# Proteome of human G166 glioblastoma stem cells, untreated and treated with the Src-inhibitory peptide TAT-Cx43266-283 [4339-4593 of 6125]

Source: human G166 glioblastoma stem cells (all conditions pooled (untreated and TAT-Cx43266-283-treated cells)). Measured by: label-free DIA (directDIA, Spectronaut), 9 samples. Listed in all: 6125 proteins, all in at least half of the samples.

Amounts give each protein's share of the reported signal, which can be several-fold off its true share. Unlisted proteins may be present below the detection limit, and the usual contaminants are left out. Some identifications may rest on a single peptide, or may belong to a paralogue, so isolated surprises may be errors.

4339. PLAAT3	16 ppm
4340. ZCCHC17	16 ppm
4341. FHIP1B	16 ppm
4342. DNAJB12	16 ppm
4343. VANGL1	16 ppm
4344. RAMAC	16 ppm
4345. DCLK2	16 ppm
4346. BAK1	16 ppm
4347. SLC25A29	16 ppm
4348. MPHOSPH10	16 ppm
4349. AGRN	16 ppm
4350. BLTP3B	16 ppm
4351. MACF1	16 ppm
4352. RETSAT	16 ppm
4353. ARFGEF1	16 ppm
4354. ANAPC5	16 ppm
4355. BRAP	16 ppm
4356. DCAF8	16 ppm
4357. UNC93B1	16 ppm
4358. CLTB	16 ppm
4359. WAPL	16 ppm
4360. ATP13A3	16 ppm
4361. MTMR2	16 ppm
4362. COQ5	16 ppm
4363. PHLDB1	16 ppm
4364. NIF3L1	16 ppm
4365. ILRUN	16 ppm
4366. ACACA	16 ppm
4367. ERCC2	16 ppm
4368. CCDC50	16 ppm
4369. KDM4A	16 ppm
4370. ZW10	16 ppm
4371. MYO19	16 ppm
4372. CEP44	16 ppm
4373. GLDC	16 ppm
4374. DHX30	16 ppm
4375. DDX55	16 ppm
4376. FBXO6	16 ppm
4377. SMN1	16 ppm
4378. SUV39H1	16 ppm
4379. MBOAT2	15 ppm
4380. ARL8A	15 ppm
4381. PEX13	15 ppm
4382. PRKAB1	15 ppm
4383. HDGFL3	15 ppm
4384. CHST14	15 ppm
4385. SESN2	15 ppm
4386. CIAO3	15 ppm
4387. DDR1	15 ppm
4388. ABCF3	15 ppm
4389. DTX2	15 ppm
4390. TMEM131	15 ppm
4391. DFFB	15 ppm
4392. MRPL30	15 ppm
4393. UBL7	15 ppm
4394. HECA	15 ppm
4395. APOBEC3G	15 ppm
4396. RBM7	15 ppm
4397. SEC23IP	15 ppm
4398. MAOA	15 ppm
4399. MAP7	15 ppm
4400. CCDC106	15 ppm
4401. BUB1B	15 ppm
4402. LEPROT	15 ppm
4403. PALS1	15 ppm
4404. MTG1	15 ppm
4405. MED28	15 ppm
4406. DIAPH3	15 ppm
4407. GALNT1	15 ppm
4408. MED12	15 ppm
4409. GGCX	15 ppm
4410. RPUSD3	15 ppm
4411. MRPL42	15 ppm
4412. LDLRAP1	15 ppm
4413. COG6	15 ppm
4414. WASF1	15 ppm
4415. APH1A	15 ppm
4416. HOOK1	15 ppm
4417. DCAF16	15 ppm
4418. HLA-E	15 ppm
4419. GPM6B	15 ppm
4420. MTO1	15 ppm
4421. ALKBH3	15 ppm
4422. TARS3	15 ppm
4423. XRCC4	15 ppm
4424. EXTL3	15 ppm
4425. S100A4	15 ppm
4426. SGF29	15 ppm
4427. TXNL4B	15 ppm
4428. CMPK2	15 ppm
4429. SELENOK	15 ppm
4430. TMEM63A	15 ppm
4431. TRAPPC2/TRAPPC2B	15 ppm
4432. ZNF316	15 ppm
4433. SFT2D3	15 ppm
4434. ISCA2	15 ppm
4435. NR2C2	15 ppm
4436. LIMS1	15 ppm
4437. PIK3C2A	15 ppm
4438. VPS16	15 ppm
4439. ZBTB7A	15 ppm
4440. HDDC3	15 ppm
4441. ZNF483	15 ppm
4442. COL4A1	15 ppm
4443. MED24	15 ppm
4444. ZNF830	15 ppm
4445. SARAF	15 ppm
4446. PHF3	15 ppm
4447. STRADA	15 ppm
4448. SPAST	15 ppm
4449. PTK2	15 ppm
4450. NDUFAF5	15 ppm
4451. CDCA7L	15 ppm
4452. HPS5	15 ppm
4453. PLXNA1	15 ppm
4454. B3GALT6	15 ppm
4455. RPS6KB2	15 ppm
4456. MINDY1	15 ppm
4457. SRPK1	15 ppm
4458. TYSND1	15 ppm
4459. SKP2	15 ppm
4460. DYM	15 ppm
4461. FIRRM	15 ppm
4462. TRUB2	15 ppm
4463. CWC27	15 ppm
4464. NAT1	15 ppm
4465. NDUFB6	15 ppm
4466. MSI1	15 ppm
4467. CDK16	15 ppm
4468. GUSB	15 ppm
4469. LACTB	15 ppm
4470. DGKA	15 ppm
4471. ANKHD1	15 ppm
4472. CDC45	15 ppm
4473. SELENOI	15 ppm
4474. TRAPPC11	15 ppm
4475. EED	15 ppm
4476. TUBGCP2	15 ppm
4477. NARS2	15 ppm
4478. GCAT	15 ppm
4479. RBM38	15 ppm
4480. SEPTIN10	15 ppm
4481. INTS7	15 ppm
4482. MAPK9	15 ppm
4483. RNF31	15 ppm
4484. DSN1	15 ppm
4485. RUSF1	15 ppm
4486. METAP2	15 ppm
4487. CEP55	15 ppm
4488. CKS2	15 ppm
4489. CFAP36	14 ppm
4490. GUK1	14 ppm
4491. SSNA1	14 ppm
4492. TPP1	14 ppm
4493. MRPS18C	14 ppm
4494. DYNLT1	14 ppm
4495. DDX59	14 ppm
4496. KIF2C	14 ppm
4497. THOC6	14 ppm
4498. NHLRC3	14 ppm
4499. SLC25A25	14 ppm
4500. SS18	14 ppm
4501. LPCAT4	14 ppm
4502. PMM1	14 ppm
4503. NTNG1	14 ppm
4504. RAB22A	14 ppm
4505. SLC12A9	14 ppm
4506. SCG2	14 ppm
4507. CCDC88A	14 ppm
4508. USP22	14 ppm
4509. WDHD1	14 ppm
4510. TOR2A	14 ppm
4511. CDCA8	14 ppm
4512. SLU7	14 ppm
4513. GINS3	14 ppm
4514. LIMCH1	14 ppm
4515. TDRD7	14 ppm
4516. USP28	14 ppm
4517. ZNF598	14 ppm
4518. UBIAD1	14 ppm
4519. CDC42EP3	14 ppm
4520. DESI1	14 ppm
4521. C1orf50	14 ppm
4522. ECE2	14 ppm
4523. PTBP2	14 ppm
4524. HSPA12A	14 ppm
4525. FBXL18	14 ppm
4526. DAXX	14 ppm
4527. SDCCAG8	14 ppm
4528. TEPSIN	14 ppm
4529. COBL	14 ppm
4530. HPS6	14 ppm
4531. ANKZF1	14 ppm
4532. MX2	14 ppm
4533. TBC1D24	14 ppm
4534. RSF1	14 ppm
4535. NOP9	14 ppm
4536. ZNF280C	14 ppm
4537. CLIP1	14 ppm
4538. GPR107	14 ppm
4539. TUBGCP5	14 ppm
4540. GTPBP8	14 ppm
4541. VAMP4	14 ppm
4542. HCFC2	14 ppm
4543. KEAP1	14 ppm
4544. MPLKIP	14 ppm
4545. QRICH1	14 ppm
4546. ZFAND3	14 ppm
4547. MPZL1	14 ppm
4548. CDYL	14 ppm
4549. CAND2	14 ppm
4550. LRRC8D	14 ppm
4551. SLC30A1	14 ppm
4552. AATF	14 ppm
4553. R3HDM1	14 ppm
4554. TRMT2A	14 ppm
4555. HAUS8	14 ppm
4556. RMDN1	14 ppm
4557. GIGYF1	14 ppm
4558. MRTFB	14 ppm
4559. AGGF1	14 ppm
4560. DDX10	14 ppm
4561. SLC35B1	14 ppm
4562. CCDC9	14 ppm
4563. SSH2	14 ppm
4564. THNSL1	14 ppm
4565. RGS10	14 ppm
4566. DHX37	14 ppm
4567. CCDC25	14 ppm
4568. FASTKD3	14 ppm
4569. DOCK8	14 ppm
4570. SPECC1	14 ppm
4571. SLC29A1	14 ppm
4572. RAPGEF1	14 ppm
4573. MTFP1	14 ppm
4574. NOL9	14 ppm
4575. CD46	14 ppm
4576. INCENP	14 ppm
4577. CENPT	14 ppm
4578. CARD16	14 ppm
4579. KBTBD4	14 ppm
4580. BMS1	14 ppm
4581. PPFIBP1	14 ppm
4582. NCKIPSD	14 ppm
4583. SLC16A3	14 ppm
4584. RBPMS	14 ppm
4585. GORASP2	14 ppm
4586. PUM2	14 ppm
4587. SNX14	14 ppm
4588. RBM47	14 ppm
4589. MASTL	14 ppm
4590. GTF3C2	14 ppm
4591. RGP1	14 ppm
4592. ZNF787	14 ppm
4593. TBC1D25	14 ppm